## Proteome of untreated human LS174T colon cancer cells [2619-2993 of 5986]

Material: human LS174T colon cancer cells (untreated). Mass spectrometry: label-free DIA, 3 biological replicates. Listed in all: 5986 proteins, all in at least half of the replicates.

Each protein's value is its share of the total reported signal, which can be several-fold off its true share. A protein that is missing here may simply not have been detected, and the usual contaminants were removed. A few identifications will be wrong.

| gene name | protein | amount (ppm) |
| --- | --- | --- |
| PKN2 | Serine/threonine-protein kinase N2 | 47 |
| FXR2 | RNA-binding protein FXR2 | 47 |
| DDX24 | ATP-dependent RNA helicase DDX24 | 47 |
| FAM120B | Constitutive coactivator of peroxisome proliferator-activated receptor gamma | 47 |
| ERAL1 | GTPase Era, mitochondrial | 47 |
| EMC3 | ER membrane protein complex subunit 3 | 47 |
| ACSF2 | Medium-chain acyl-CoA ligase ACSF2, mitochondrial | 47 |
| MANBA | Beta-mannosidase | 47 |
| EIF4E2 | Eukaryotic translation initiation factor 4E type 2 | 47 |
| CHDH | Choline dehydrogenase, mitochondrial | 47 |
| FGFR4 | Fibroblast growth factor receptor 4 | 47 |
| LPP | Lipoma-preferred partner | 47 |
| TMEM70 | Transmembrane protein 70, mitochondrial | 47 |
| MFN2 | Mitofusin-2 | 47 |
| TARS2 | Threonine--tRNA ligase, mitochondrial | 47 |
| AVL9 | Late secretory pathway protein AVL9 homolog | 47 |
| NAA20 | N-alpha-acetyltransferase 20 | 47 |
| CTPS2 | CTP synthase 2 | 47 |
| DHX37 | Probable ATP-dependent RNA helicase DHX37 | 47 |
| PNPT1 | Polyribonucleotide nucleotidyltransferase 1, mitochondrial | 46 |
| GMPR2 | GMP reductase 2 | 46 |
| PHLDB3 | Pleckstrin homology-like domain family B member 3 | 46 |
| SLC25A12 | Electrogenic aspartate/glutamate antiporter SLC25A12, mitochondrial | 46 |
| DNAJB6 | DnaJ homolog subfamily B member 6 | 46 |
| DIDO1 | Death-inducer obliterator 1 | 46 |
| CKS2 | Cyclin-dependent kinases regulatory subunit 2 | 46 |
| GTPBP1 | GTP-binding protein 1 | 46 |
| RAB23 | Ras-related protein Rab-23 | 46 |
| SERINC1 | Serine incorporator 1 | 46 |
| GCAT | 2-amino-3-ketobutyrate coenzyme A ligase, mitochondrial | 46 |
| WDR33 | pre-mRNA 3' end processing protein WDR33 | 46 |
| MIEN1 | Migration and invasion enhancer 1 | 46 |
| AGL | Glycogen debranching enzyme | 46 |
| ADAM9 | Disintegrin and metalloproteinase domain-containing protein 9 | 46 |
| ZNG1F/ZNG1A | Zinc-regulated GTPase metalloprotein activator 1F | 46 |
| CST3 | Cystatin-C | 46 |
| GCHFR | GTP cyclohydrolase 1 feedback regulatory protein | 46 |
| KIAA2013 | Uncharacterized protein KIAA2013 | 46 |
| APOOL | MICOS complex subunit MIC27 | 46 |
| SQLE | Squalene monooxygenase | 46 |
| DNAAF5 | Dynein axonemal assembly factor 5 | 46 |
| CRELD2 | Protein disulfide isomerase CRELD2 | 46 |
| CDC40 | Pre-mRNA-processing factor 17 | 46 |
| MAGI1 | Membrane-associated guanylate kinase, WW and PDZ domain-containing protein 1 | 46 |
| SEC23IP | SEC23-interacting protein | 46 |
| ENO3 | Beta-enolase | 46 |
| ALDH1L1 | Cytosolic 10-formyltetrahydrofolate dehydrogenase | 46 |
| SCLY | Selenocysteine lyase | 46 |
| ERBIN | Erbin | 46 |
| PNPO | Pyridoxine-5'-phosphate oxidase | 46 |
| SNTB1 | Beta-1-syntrophin | 46 |
| CTBS | Di-N-acetylchitobiase | 45 |
| THYN1 | Thymocyte nuclear protein 1 | 45 |
| PON2 | Serum paraoxonase/arylesterase 2 | 45 |
| BRD7 | Bromodomain-containing protein 7 | 45 |
| FAR1 | Fatty acyl-CoA reductase 1 | 45 |
| NMD3 | 60S ribosomal export protein NMD3 | 45 |
| KIF11 | Kinesin-like protein KIF11 | 45 |
| PDLIM5 | PDZ and LIM domain protein 5 | 45 |
| DENND10 | DENN domain-containing protein 10 | 45 |
| SKIC8 | Superkiller complex protein 8 | 45 |
| CUL4B | Cullin-4B | 45 |
| KCNAB2 | Voltage-gated potassium channel subunit beta-2 | 45 |
| SEC24A | Protein transport protein Sec24A | 45 |
| ANAPC4 | Anaphase-promoting complex subunit 4 | 45 |
| OXSM | 3-oxoacyl-[acyl-carrier-protein] synthase, mitochondrial | 45 |
| RAB3GAP2 | Rab3 GTPase-activating protein non-catalytic subunit | 45 |
| RTF2 | Replication termination factor 2 | 45 |
| RPUSD3 | Mitochondrial mRNA pseudouridine synthase RPUSD3 | 45 |
| TJP1 | Tight junction protein 1 | 45 |
| CDK5 | Cyclin-dependent kinase 5 | 45 |
| PUS7 | Pseudouridylate synthase 7 homolog | 45 |
| ACYP2 | Acylphosphatase-2 | 45 |
| METTL26 | Methyltransferase-like 26 | 45 |
| LRP1 | Prolow-density lipoprotein receptor-related protein 1 | 45 |
| PRPF38B | Pre-mRNA-splicing factor 38B | 45 |
| NDRG2 | Protein NDRG2 | 45 |
| BDH2 | Dehydrogenase/reductase SDR family member 6 | 45 |
| MAP2K2 | Dual specificity mitogen-activated protein kinase kinase 2 | 45 |
| ARPIN | Arpin | 45 |
| PDHX | Pyruvate dehydrogenase protein X component, mitochondrial | 45 |
| IMP4 | U3 small nucleolar ribonucleoprotein protein IMP4 | 45 |
| NME3 | Nucleoside diphosphate kinase 3 | 45 |
| USP24 | Ubiquitin carboxyl-terminal hydrolase 24 | 45 |
| RRP7A | Ribosomal RNA-processing protein 7 homolog A | 45 |
| RAVER1 | Ribonucleoprotein PTB-binding 1 | 45 |
| ATAD2 | ATPase family AAA domain-containing protein 2 | 45 |
| PCCB | Propionyl-CoA carboxylase beta chain, mitochondrial | 45 |
| EED | Polycomb protein EED | 45 |
| PDPR | Pyruvate dehydrogenase phosphatase regulatory subunit, mitochondrial | 45 |
| TMX3 | Protein disulfide-isomerase TMX3 | 45 |
| NECAP2 | Adaptin ear-binding coat-associated protein 2 | 44 |
| DDX49 | Probable ATP-dependent RNA helicase DDX49 | 44 |
| PAPOLA | Poly(A) polymerase alpha | 44 |
| BPTF | Nucleosome-remodeling factor subunit BPTF | 44 |
| CHMP2A | Charged multivesicular body protein 2a | 44 |
| RNMT | mRNA cap guanine-N(7) methyltransferase | 44 |
| SNAP23 | Synaptosomal-associated protein 23 | 44 |
| RAB5IF | GEL complex subunit OPTI | 44 |
| GTF3C5 | General transcription factor 3C polypeptide 5 | 44 |
| DDX50 | ATP-dependent RNA helicase DDX50 | 44 |
| GTF3C2 | General transcription factor 3C polypeptide 2 | 44 |
| C6orf47 | Uncharacterized protein C6orf47 | 44 |
| POLA2 | DNA polymerase alpha subunit B | 44 |
| FAHD1 | Oxaloacetate tautomerase FAHD1, mitochondrial | 44 |
| DDX52 | Probable ATP-dependent RNA helicase DDX52 | 44 |
| CEPT1 | Choline/ethanolaminephosphotransferase 1 | 44 |
| MRPS2 | Small ribosomal subunit protein uS2m | 44 |
| PURA | Transcriptional activator protein Pur-alpha | 44 |
| SLC27A4 | Long-chain fatty acid transport protein 4 | 44 |
| DHX38 | Pre-mRNA-splicing factor ATP-dependent RNA helicase PRP16 | 44 |
| OXA1L | Mitochondrial inner membrane protein OXA1L | 44 |
| AFG2A | ATPase family gene 2 protein homolog A | 44 |
| SAE1 | SUMO-activating enzyme subunit 1 | 44 |
| TM9SF1 | Transmembrane 9 superfamily member 1 | 44 |
| SLC30A1 | Proton-coupled zinc antiporter SLC30A1 | 44 |
| SH3BGRL2 | SH3 domain-binding glutamic acid-rich-like protein 2 | 44 |
| LXN | Latexin | 44 |
| MRI1 | Methylthioribose-1-phosphate isomerase | 44 |
| COPS6 | COP9 signalosome complex subunit 6 | 44 |
| CXADR | Coxsackievirus and adenovirus receptor | 44 |
| CDK5RAP3 | CDK5 regulatory subunit-associated protein 3 | 43 |
| IDH3B | Isocitrate dehydrogenase [NAD] subunit beta, mitochondrial | 43 |
| AP1G2 | AP-1 complex subunit gamma-like 2 | 43 |
| ASCC3 | Activating signal cointegrator 1 complex subunit 3 | 43 |
| MT-CO2 | Cytochrome c oxidase subunit 2 | 43 |
| ECT2 | Protein ECT2 | 43 |
| LTV1 | Protein LTV1 homolog | 43 |
| CLASP2 | CLIP-associating protein 2 | 43 |
| MMAB | Corrinoid adenosyltransferase MMAB | 43 |
| GIT1 | ARF GTPase-activating protein GIT1 | 43 |
| DCAF8 | DDB1- and CUL4-associated factor 8 | 43 |
| RAB22A | Ras-related protein Rab-22A | 43 |
| ARV1 | Protein ARV1 | 43 |
| TMEM11 | Transmembrane protein 11, mitochondrial | 43 |
| MBD2 | Methyl-CpG-binding domain protein 2 | 43 |
| HSDL1 | Inactive hydroxysteroid dehydrogenase-like protein 1 | 43 |
| CCDC134 | Coiled-coil domain-containing protein 134 | 43 |
| BUD31 | Protein BUD31 homolog | 43 |
| CNPY3 | Protein canopy homolog 3 | 43 |
| LAMB1 | Laminin subunit beta-1 | 43 |
| EIF2B4 | Translation initiation factor eIF2B subunit delta | 43 |
| ATE1 | Arginyl-tRNA--protein transferase 1 | 43 |
| TMED9 | Transmembrane emp24 domain-containing protein 9 | 43 |
| NCBP3 | Nuclear cap-binding protein subunit 3 | 43 |
| SENP3 | Sentrin-specific protease 3 | 43 |
| GOLPH3L | Golgi phosphoprotein 3-like | 43 |
| LARP7 | La-related protein 7 | 43 |
| AFDN | Afadin | 43 |
| MRPL43 | Large ribosomal subunit protein mL43 | 43 |
| WDR75 | WD repeat-containing protein 75 | 43 |
| APBB2 | Amyloid beta precursor protein binding family B member 2 | 43 |
| DBNL | Drebrin-like protein | 43 |
| ACOT9 | Acyl-coenzyme A thioesterase 9, mitochondrial | 43 |
| KIN | DNA/RNA-binding protein KIN17 | 43 |
| PPP1R12A | Protein phosphatase 1 regulatory subunit 12A | 43 |
| TOR1AIP2 | Torsin-1A-interacting protein 2 | 43 |
| CHCHD1 | Small ribosomal subunit protein mS37 | 43 |
| METTL1 | tRNA (guanine-N(7)-)-methyltransferase | 43 |
| FITM2 | Acyl-coenzyme A diphosphatase FITM2 | 43 |
| MAP7D3 | MAP7 domain-containing protein 3 | 42 |
| SHPK | Sedoheptulokinase | 42 |
| TONSL | Tonsoku-like protein | 42 |
| CCDC93 | Coiled-coil domain-containing protein 93 | 42 |
| NOP16 | Nucleolar protein 16 | 42 |
| GUK1 | Guanylate kinase | 42 |
| GPATCH4 | G patch domain-containing protein 4 | 42 |
| ICMT | Protein-S-isoprenylcysteine O-methyltransferase | 42 |
| GALNT3 | Polypeptide N-acetylgalactosaminyltransferase 3 | 42 |
| RFK | Riboflavin kinase | 42 |
| PLIN2 | Perilipin-2 | 42 |
| TACO1 | Translational activator of cytochrome c oxidase 1 | 42 |
| INSR | Insulin receptor | 42 |
| MCU | Calcium uniporter protein, mitochondrial | 42 |
| NDUFB8 | NADH dehydrogenase [ubiquinone] 1 beta subcomplex subunit 8, mitochondrial | 42 |
| C5orf22 | UPF0489 protein C5orf22 | 42 |
| PRORP | Mitochondrial ribonuclease P catalytic subunit | 42 |
| GDA | Guanine deaminase | 42 |
| SLC19A1 | Reduced folate transporter | 42 |
| ALG2 | Alpha-1,3/1,6-mannosyltransferase ALG2 | 42 |
| DNAJC10 | DnaJ homolog subfamily C member 10 | 42 |
| CHMP2B | Charged multivesicular body protein 2b | 42 |
| TMEM50A | Transmembrane protein 50A | 42 |
| DYNLRB1 | Dynein light chain roadblock-type 1 | 42 |
| CHCHD6 | MICOS complex subunit MIC25 | 42 |
| SPAG7 | Sperm-associated antigen 7 | 42 |
| ATG9A | Autophagy-related protein 9A | 41 |
| NDUFA9 | NADH dehydrogenase [ubiquinone] 1 alpha subcomplex subunit 9, mitochondrial | 41 |
| PTPRE | Receptor-type tyrosine-protein phosphatase epsilon | 41 |
| EAPP | E2F-associated phosphoprotein | 41 |
| IRF2BP1 | Interferon regulatory factor 2-binding protein 1 | 41 |
| DSC2 | Desmocollin-2 | 41 |
| PPP1R14B | Protein phosphatase 1 regulatory subunit 14B | 41 |
| PPP4R3B/PPP4R3A | Serine/threonine-protein phosphatase 4 regulatory subunit 3B | 41 |
| PTPRK | Receptor-type tyrosine-protein phosphatase kappa | 41 |
| TMEM192 | Transmembrane protein 192 | 41 |
| FUNDC2 | FUN14 domain-containing protein 2 | 41 |
| CERT1 | Ceramide transfer protein | 41 |
| AK6 | Adenylate kinase isoenzyme 6 | 41 |
| CIAO2A | Cytosolic iron-sulfur assembly component 2A | 41 |
| SUGP2 | SURP and G-patch domain-containing protein 2 | 41 |
| EMC4 | ER membrane protein complex subunit 4 | 41 |
| NKTR | NK-tumor recognition protein | 41 |
| PALD1 | Paladin | 41 |
| NDUFAF7 | Protein arginine methyltransferase NDUFAF7, mitochondrial | 41 |
| RAB33B | Ras-related protein Rab-33B | 41 |
| FUCA2 | Plasma alpha-L-fucosidase | 41 |
| CLCC1 | Chloride channel CLIC-like protein 1 | 41 |
| ABHD16A | Phosphatidylserine lipase ABHD16A | 41 |
| STXBP3 | Syntaxin-binding protein 3 | 41 |
| BECN1 | Beclin-1 | 41 |
| UBA6 | Ubiquitin-like modifier-activating enzyme 6 | 41 |
| WBP4 | WW domain-binding protein 4 | 41 |
| NOP53 | Ribosome biogenesis protein NOP53 | 41 |
| ARMC10 | Armadillo repeat-containing protein 10 | 41 |
| EEA1 | Early endosome antigen 1 | 41 |
| LSM8 | U6 snRNA-associated Sm-like protein LSm8 | 41 |
| KRI1 | Protein KRI1 homolog | 40 |
| EXTL2 | Exostosin-like 2 | 40 |
| C3 | Complement C3 | 40 |
| HMBS | Porphobilinogen deaminase | 40 |
| SMNDC1 | Survival of motor neuron-related-splicing factor 30 | 40 |
| SCARB1 | Scavenger receptor class B member 1 | 40 |
| CLK3 | Dual specificity protein kinase CLK3 | 40 |
| RRAGB/RRAGA | Ras-related GTP-binding protein B | 40 |
| NCBP2AS2 | Protein NCBP2AS2 | 40 |
| MRPL28 | Large ribosomal subunit protein bL28m | 40 |
| PDS5B | Sister chromatid cohesion protein PDS5 homolog B | 40 |
| RBBP5 | Retinoblastoma-binding protein 5 | 40 |
| IPO11 | Importin-11 | 40 |
| SLC38A7 | Sodium-coupled neutral amino acid transporter 7 | 40 |
| AHCTF1 | Protein ELYS | 40 |
| DDX41 | Probable ATP-dependent RNA helicase DDX41 | 40 |
| ATP2C1 | Calcium-transporting ATPase type 2C member 1 | 40 |
| CTH | Cystathionine gamma-lyase | 40 |
| TTN | Titin | 40 |
| ACP2 | Lysosomal acid phosphatase | 40 |
| MSH3 | DNA mismatch repair protein Msh3 | 40 |
| RPRD2 | Regulation of nuclear pre-mRNA domain-containing protein 2 | 40 |
| FN1 | Fibronectin | 40 |
| TRMT2A | tRNA (uracil-5-)-methyltransferase homolog A | 40 |
| NDUFS4 | NADH dehydrogenase [ubiquinone] iron-sulfur protein 4, mitochondrial | 40 |
| EXOSC6 | Exosome complex component MTR3 | 40 |
| MYO5B | Unconventional myosin-Vb | 40 |
| PTK7 | Inactive tyrosine-protein kinase 7 | 40 |
| RAB5B | Ras-related protein Rab-5B | 40 |
| SLC39A7 | Zinc transporter SLC39A7 | 40 |
| ATP5MK | ATP synthase F(0) complex subunit k, mitochondrial | 40 |
| SMPD4 | Sphingomyelin phosphodiesterase 4 | 40 |
| FAM3C | Protein FAM3C | 40 |
| LONP2 | Lon protease homolog 2, peroxisomal | 40 |
| DMAP1 | DNA methyltransferase 1-associated protein 1 | 40 |
| MAPK14 | Mitogen-activated protein kinase 14 | 40 |
| NCAPD3 | Condensin-2 complex subunit D3 | 40 |
| GNL2 | Nucleolar GTP-binding protein 2 | 40 |
| CMAS | N-acylneuraminate cytidylyltransferase | 40 |
| TMEM256 | Transmembrane protein 256 | 40 |
| MIA2 | Melanoma inhibitory activity protein 2 | 40 |
| PLK1 | Serine/threonine-protein kinase PLK1 | 40 |
| DCUN1D5 | DCN1-like protein 5 | 40 |
| ISCA1 | Iron-sulfur cluster assembly 1 homolog, mitochondrial | 40 |
| IMUP | Immortalization up-regulated protein | 40 |
| PPP3CB/PPP3CA | Serine/threonine-protein phosphatase 2B catalytic subunit beta isoform | 40 |
| IMPDH1 | Inosine-5'-monophosphate dehydrogenase 1 | 40 |
| GOLGA3 | Golgin subfamily A member 3 | 40 |
| AKAP13 | A-kinase anchor protein 13 | 40 |
| AATF | Protein AATF | 40 |
| CCDC59 | Thyroid transcription factor 1-associated protein 26 | 40 |
| M6PR | Cation-dependent mannose-6-phosphate receptor | 40 |
| LIMS1 | LIM and senescent cell antigen-like-containing domain protein 1 | 40 |
| TMEM63A | Mechanosensitive cation channel TMEM63A | 40 |
| FASTKD2 | FAST kinase domain-containing protein 2, mitochondrial | 39 |
| SEC24D | Protein transport protein Sec24D | 39 |
| MYO5C | Unconventional myosin-Vc | 39 |
| CRBN | Protein cereblon | 39 |
| WDR62 | WD repeat-containing protein 62 | 39 |
| MMTAG2 | Multiple myeloma tumor-associated protein 2 | 39 |
| OSGEP | tRNA N6-adenosine threonylcarbamoyltransferase | 39 |
| WDR74 | WD repeat-containing protein 74 | 39 |
| ALAD | Delta-aminolevulinic acid dehydratase | 39 |
| ETNK1 | Ethanolamine kinase 1 | 39 |
| EPB41 | Protein 4.1 | 39 |
| MRPL20 | Large ribosomal subunit protein bL20m | 39 |
| ERCC2 | General transcription and DNA repair factor IIH helicase subunit XPD | 39 |
| LACTB | Serine beta-lactamase-like protein LACTB, mitochondrial | 39 |
| AKT2 | RAC-beta serine/threonine-protein kinase | 39 |
| SMOC2 | SPARC-related modular calcium-binding protein 2 | 39 |
| GTF3C1 | General transcription factor 3C polypeptide 1 | 39 |
| UQCC1 | Ubiquinol-cytochrome c reductase complex assembly factor 1 | 39 |
| DNA2 | DNA replication ATP-dependent helicase/nuclease DNA2 | 39 |
| SUN2 | SUN domain-containing protein 2 | 39 |
| DIAPH2 | Protein diaphanous homolog 2 | 39 |
| MRPS11 | Small ribosomal subunit protein uS11m | 39 |
| POLD1 | DNA polymerase delta catalytic subunit | 39 |
| MRPL14 | Large ribosomal subunit protein uL14m | 39 |
| KYAT3 | Kynurenine--oxoglutarate transaminase 3 | 39 |
| SLC30A7 | Zinc transporter 7 | 39 |
| ARIH1 | E3 ubiquitin-protein ligase ARIH1 | 39 |
| NKRF | NF-kappa-B-repressing factor | 39 |
| MAN2A1 | Alpha-mannosidase 2 | 39 |
| RPS6KB1 | Ribosomal protein S6 kinase beta-1 | 39 |
| ERCC3 | General transcription and DNA repair factor IIH helicase/translocase subunit XPB | 39 |
| PERP | p53 apoptosis effector related to PMP-22 | 39 |
| AASDHPPT | L-aminoadipate-semialdehyde dehydrogenase-phosphopantetheinyl transferase | 39 |
| RAB35 | Ras-related protein Rab-35 | 39 |
| ZYX | Zyxin | 39 |
| MED25 | Mediator of RNA polymerase II transcription subunit 25 | 39 |
| VPS45 | Vacuolar protein sorting-associated protein 45 | 39 |
| NCR3LG1 | Natural cytotoxicity triggering receptor 3 ligand 1 | 39 |
| TMEM205 | Transmembrane protein 205 | 39 |
| TRRAP | Transformation/transcription domain-associated protein | 39 |
| AP3S1 | AP-3 complex subunit sigma-1 | 39 |
| NAA16/NAA15 | N-alpha-acetyltransferase 16, NatA auxiliary subunit | 39 |
| DNAJC15 | DnaJ homolog subfamily C member 15 | 39 |
| SPATS2L | SPATS2-like protein | 39 |
| RBFOX2 | RNA binding protein fox-1 homolog 2 | 39 |
| MRPL30 | Large ribosomal subunit protein uL30m | 39 |
| RBM19 | Probable RNA-binding protein 19 | 39 |
| AZGP1 | Zinc-alpha-2-glycoprotein | 39 |
| HSPH1 | Heat shock protein 105 kDa | 39 |
| SELENOF | Selenoprotein F | 39 |
| GSN | Gelsolin | 39 |
| CNOT10 | CCR4-NOT transcription complex subunit 10 | 39 |
| ABHD12 | Lysophosphatidylserine lipase ABHD12 | 39 |
| DBR1 | Lariat debranching enzyme | 39 |
| COMMD4 | COMM domain-containing protein 4 | 39 |
| SNX12 | Sorting nexin-12 | 39 |
| MED24 | Mediator of RNA polymerase II transcription subunit 24 | 38 |
| MYH14 | Myosin-14 | 38 |
| DCTN4 | Dynactin subunit 4 | 38 |
| UBXN7 | UBX domain-containing protein 7 | 38 |
| PANK4 | 4'-phosphopantetheine phosphatase | 38 |
| YY2/YY1 | Transcription factor YY2 | 38 |
| PIP4K2C | Phosphatidylinositol 5-phosphate 4-kinase type-2 gamma | 38 |
| PHLDA1 | Pleckstrin homology-like domain family A member 1 | 38 |
| CTNNBL1 | Beta-catenin-like protein 1 | 38 |
| SMARCD1 | SWI/SNF-related matrix-associated actin-dependent regulator of chromatin subfamily D member 1 | 38 |
| CCDC86 | Coiled-coil domain-containing protein 86 | 38 |
| ERF | ETS domain-containing transcription factor ERF | 38 |
| DDRGK1 | DDRGK domain-containing protein 1 | 38 |
| ASL | Argininosuccinate lyase | 38 |
| LEO1 | RNA polymerase-associated protein LEO1 | 38 |
| SLC38A1 | Sodium-coupled neutral amino acid symporter 1 | 38 |
| TMEM126A | Transmembrane protein 126A | 38 |
| PIP4P1 | Type 1 phosphatidylinositol 4,5-bisphosphate 4-phosphatase | 38 |
| PTPN2 | Tyrosine-protein phosphatase non-receptor type 2 | 38 |
| NDUFA6 | NADH dehydrogenase [ubiquinone] 1 alpha subcomplex subunit 6 | 38 |
| ALG9 | Alpha-1,2-mannosyltransferase ALG9 | 38 |
| KLHDC4 | Kelch domain-containing protein 4 | 38 |
| ANKLE2 | Ankyrin repeat and LEM domain-containing protein 2 | 38 |
| STAT6 | Signal transducer and activator of transcription 6 | 38 |
| XRCC1 | DNA repair protein XRCC1 | 38 |
| COG2 | Conserved oligomeric Golgi complex subunit 2 | 38 |
| CCDC25 | Coiled-coil domain-containing protein 25 | 38 |
| RAB9A | Ras-related protein Rab-9A | 38 |
| EIPR1 | EARP and GARP complex-interacting protein 1 | 38 |
| GCSH | Glycine cleavage system H protein, mitochondrial | 38 |
| CDK9 | Cyclin-dependent kinase 9 | 38 |
| GPC4 | Glypican-4 | 38 |
| WDR26 | WD repeat-containing protein 26 | 38 |
| CWC22 | Pre-mRNA-splicing factor CWC22 homolog | 38 |
| TXNDC9 | Thioredoxin domain-containing protein 9 | 38 |
| URB2 | Unhealthy ribosome biogenesis protein 2 homolog | 38 |
| NMI | N-myc-interactor | 38 |
| PNO1 | RNA-binding protein PNO1 | 38 |
| NOC3L | Nucleolar complex protein 3 homolog | 38 |
| PPP2R5E | Serine/threonine-protein phosphatase 2A 56 kDa regulatory subunit epsilon isoform | 38 |
| GOPC | Golgi-associated PDZ and coiled-coil motif-containing protein | 37 |
| NIPSNAP3A | Protein NipSnap homolog 3A | 37 |
| ARID2 | AT-rich interactive domain-containing protein 2 | 37 |
| S100A13 | Protein S100-A13 | 37 |
| IK | Protein Red | 37 |
| POLR3G | DNA-directed RNA polymerase III subunit RPC7 | 37 |
| TXN2 | Thioredoxin, mitochondrial | 37 |
| MT-CO1 | Cytochrome c oxidase subunit 1 | 37 |